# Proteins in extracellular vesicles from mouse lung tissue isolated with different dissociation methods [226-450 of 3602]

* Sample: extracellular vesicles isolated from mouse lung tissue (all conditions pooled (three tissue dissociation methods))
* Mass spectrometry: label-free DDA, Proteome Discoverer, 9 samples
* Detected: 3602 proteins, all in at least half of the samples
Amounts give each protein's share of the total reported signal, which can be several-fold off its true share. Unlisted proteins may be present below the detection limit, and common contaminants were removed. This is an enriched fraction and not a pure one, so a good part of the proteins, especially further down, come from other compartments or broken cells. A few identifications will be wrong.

Cyp2s1 [Q9DBX6]: 0.066%; Copa [Q8CIE6]: 0.066%; Clcc1 [Q99LI2]: 0.066%; Mapk3 [Q63844]: 0.065%; Nceh1 [Q8BLF1]: 0.065%; Banf1 [O54962]: 0.065%; Rab14 [Q91V41]: 0.065%; Rab3d [P35276]: 0.064%; Ap2a1 [P17426]: 0.064%; Pgrmc1 [O55022]: 0.064%; Erp44 [Q9D1Q6]: 0.064%; Tmem109 [Q3UBX0]: 0.063%; Stt3a [P46978]: 0.063%; Acaca [Q5SWU9]: 0.062%; Cpne3 [Q8BT60]: 0.062%; Eif4a1 [P60843]: 0.062%; Sri [Q6P069]: 0.062%; Ppl [Q9R269]: 0.061%; Hsd17b11 [Q9EQ06]: 0.061%; Arl8a [Q8VEH3]: 0.061%; Lamb1 [P02469]: 0.061%; Rab1a [P62821]: 0.061%; Myl12b [Q3THE2]: 0.06%; Tkt [P40142]: 0.06%; Myh10 [Q61879]: 0.06%; Rai14 [Q9EP71]: 0.06%; Slc34a2 [Q9DBP0]: 0.06%; Gng5 [Q80SZ7]: 0.059%.
Pecam1 [Q08481]: 0.059%; Ctnna1 [P26231]: 0.059%; Fmo3 [P97501]: 0.058%; Mfap5 [Q9QZJ6]: 0.057%; Gnaq [P21279]: 0.057%; Sdha [Q8K2B3]: 0.057%; Hsd11b1 [P50172]: 0.056%; Sftpc [P21841]: 0.056%; Rpl7 [P14148]: 0.056%; Slc3a2 [P10852]: 0.056%; Cdipt [Q8VDP6]: 0.056%; Sacm1l [Q9EP69]: 0.056%; Uba1 [Q02053]: 0.055%; Mfge8 [P21956]: 0.055%; H2-Ab1 [P14483]: 0.055%; Rac1 [P63001]: 0.055%; Psma4 [Q9R1P0]: 0.054%; Ywhah [P68510]: 0.054%; Vps13c [Q8BX70]: 0.054%; Pdcd6ip [Q9WU78]: 0.053%; Pcyox1 [Q9CQF9]: 0.053%; Hsph1 [Q61699]: 0.052%; Gsta3 [P30115]: 0.052%; Nherf2 [Q9JHL1]: 0.052%; Myadm [O35682]: 0.052%; Sec61a1 [P61620]: 0.052%; Cp [Q61147]: 0.052%; C3 [P01027]: 0.052%.
Gnb2 [P62880]: 0.052%; Psmb1 [O09061]: 0.052%; Ptk7 [Q8BKG3]: 0.052%; Pfn1 [P62962]: 0.051%; Aqp5 [Q9WTY4]: 0.051%; Hspb1 [P14602]: 0.051%; Rab10 [P61027]: 0.051%; Ykt6 [Q9CQW1]: 0.051%; Krt19 [P19001]: 0.051%; Psma6 [Q9QUM9]: 0.051%; Hsd17b12 [O70503]: 0.05%; Psma3 [O70435]: 0.05%; Uqcrc2 [Q9DB77]: 0.05%; Fhl1 [P97447]: 0.05%; Rpl6 [P47911]: 0.05%; Cct8 [P42932]: 0.049%; Sftpb [P50405]: 0.049%; Pdia6 [Q922R8]: 0.049%; Ran [P62827]: 0.049%; Macroh2a1 [Q9QZQ8]: 0.048%; Vps35 [Q9EQH3]: 0.048%; Stat1 [P42225]: 0.048%; Aoc3 [O70423]: 0.047%; H2-D1 [P01899]: 0.047%; Rap1b [Q99JI6]: 0.047%; Erlin2 [Q8BFZ9]: 0.046%; Itga2 [Q62469]: 0.046%; Gstm1 [P10649]: 0.046%.
Cltb [Q6IRU5]: 0.046%; Ap2a2 [P17427]: 0.046%; Pc [Q05920]: 0.046%; Ruvbl1 [P60122]: 0.046%; Cacna2d1 [O08532]: 0.046%; Ighm [P01872]: 0.046%; Rpl15 [Q9CZM2]: 0.046%; Cbr1 [P48758]: 0.045%; Rps9 [Q6ZWN5]: 0.045%; Rab7a [P51150]: 0.045%; Gdi2 [Q61598]: 0.045%; Emc1 [Q8C7X2]: 0.045%; Cavin1 [O54724]: 0.045%; Gstt1 [Q64471]: 0.045%; Cct3 [P80318]: 0.045%; Txndc5 [Q91W90]: 0.045%; Tst [P52196]: 0.045%; Lamb3 [Q61087]: 0.044%; Gstp1 [P19157]: 0.044%; Cap1 [P40124]: 0.044%; Tns1 [E9Q0S6]: 0.044%; Pls3 [Q99K51]: 0.044%; Cpne1 [Q8C166]: 0.043%; Lrp2 [A2ARV4]: 0.043%; Krt8 [P11679]: 0.043%; Pacsin2 [Q9WVE8]: 0.043%; Krt7 [Q9DCV7]: 0.043%; Lama5 [Q61001]: 0.043%.
Igf2r [Q07113]: 0.043%; Ecpas [Q6PDI5]: 0.043%; Gde1 [Q9JL56]: 0.043%; Ywhag [P61982]: 0.043%; Prpf8 [Q99PV0]: 0.042%; Psmb2 [Q9R1P3]: 0.042%; Nucb2 [P81117]: 0.042%; Adh5 [P28474]: 0.042%; Tagln2 [Q9WVA4]: 0.041%; Prep [Q9QUR6]: 0.041%; Fn1 [P11276]: 0.041%; Ddah2 [Q99LD8]: 0.041%; Nptn [P97300]: 0.041%; Gsto1 [O09131]: 0.04%; Ywhaz [P63101]: 0.04%; Atp2a3 [Q64518]: 0.04%; Fbln5 [Q9WVH9]: 0.04%; Uqcrc1 [Q9CZ13]: 0.04%; Atp6v1a [P50516]: 0.04%; Vcp [Q01853]: 0.039%; Tmem33 [Q9CR67]: 0.039%; Cat [P24270]: 0.039%; Ece1 [Q4PZA2]: 0.039%; Spcs2 [Q9CYN2]: 0.038%; Arl6ip1 [Q9JKW0]: 0.038%; Eef1g [Q9D8N0]: 0.038%; Rsu1 [Q01730]: 0.038%; Vdac1 [Q60932]: 0.038%.
Aco2 [Q99KI0]: 0.038%; Cxadr [P97792]: 0.038%; Slc25a5 [P51881]: 0.037%; Lims1 [Q99JW4]: 0.037%; Lpcat1 [Q3TFD2]: 0.037%; Glud1 [P26443]: 0.037%; Bsg [P18572]: 0.037%; Pi4ka [E9Q3L2]: 0.037%; Lama3 [Q61789]: 0.037%; Kif13a [Q9EQW7]: 0.037%; Mogs [Q80UM7]: 0.037%; Por [P37040]: 0.037%; Hpcal1 [P62748]: 0.037%; Commd3 [Q63829]: 0.037%; Stxbp2 [Q64324]: 0.036%; Cldn18 [P56857]: 0.036%; Atp5f1a [Q03265]: 0.036%; Cog5 [Q8C0L8]: 0.036%; Baiap2l1 [Q9DBJ3]: 0.036%; Cemip2 [Q5FWI3]: 0.036%; Clic4 [Q9QYB1]: 0.036%; Vim [P20152]: 0.036%; Hspg2 [Q05793]: 0.035%; Serpinb6 [Q60854]: 0.035%; H6pd [Q8CFX1]: 0.035%; Gpd1 [P13707]: 0.035%; Tm9sf2 [P58021]: 0.035%; Eif3a [P23116]: 0.035%.
Stt3b [Q3TDQ1]: 0.035%; Mtco2 [P00405]: 0.035%; Psmc2 [P46471]: 0.034%; Ppp2r1a [Q76MZ3]: 0.034%; Dars1 [Q922B2]: 0.034%; Chil3 [O35744]: 0.034%; Gucy1b1 [O54865]: 0.034%; Niban1 [Q3UW53]: 0.034%; Lyve1 [Q8BHC0]: 0.033%; Gucy1a1 [Q9ERL9]: 0.033%; Pygm [Q9WUB3]: 0.033%; Prps2 [Q9CS42]: 0.033%; Nckap1 [P28660]: 0.033%; Frmd6 [Q8C0V9]: 0.033%; Sort1 [Q6PHU5]: 0.033%; Jup [Q02257]: 0.033%; Nomo1 [Q6GQT9]: 0.033%; Txn [P10639]: 0.033%; Coro1b [Q9WUM3]: 0.033%; Actn1 [Q7TPR4]: 0.032%; Rpl4 [Q9D8E6]: 0.032%; Tm9sf4 [Q8BH24]: 0.032%; Lnpep [Q8C129]: 0.032%; Cse1l [Q9ERK4]: 0.032%; Slc39a4 [Q78IQ7]: 0.032%; Itga9 [B8JK39]: 0.032%; Adk [P55264]: 0.032%; Tcp1 [P11983]: 0.032%.
Rpl18a [P62717]: 0.032%; Itgb2 [P11835]: 0.032%; Capzb [P47757]: 0.032%; Hp [Q61646]: 0.032%; Efemp1 [Q8BPB5]: 0.031%; Nme2 [Q01768]: 0.031%; Ctsz [Q9WUU7]: 0.031%; Capn2 [O08529]: 0.031%; Sgpl1 [Q8R0X7]: 0.031%; Hip1r [Q9JKY5]: 0.031%; Capza2 [P47754]: 0.031%; Hyou1 [Q9JKR6]: 0.031%; Rpl18 [P35980]: 0.031%; Fth1 [P09528]: 0.031%; Itgax [Q9QXH4]: 0.031%; Atp11a [P98197]: 0.031%; Psmb7 [P70195]: 0.03%; Atp2b1 [G5E829]: 0.03%; Ap1g1 [P22892]: 0.03%; Cct2 [P80314]: 0.03%; Stard3nl [Q9DCI3]: 0.03%; Gnb4 [P29387]: 0.03%; Vdac2 [Q60930]: 0.03%; Cndp2 [Q9D1A2]: 0.029%; Atp1b3 [P97370]: 0.029%; Aldh1a7 [O35945]: 0.029%; Rras2 [P62071]: 0.029%; FAM120A [Q6A0A9]: 0.029%.
Actr1a [P61164]: 0.029%.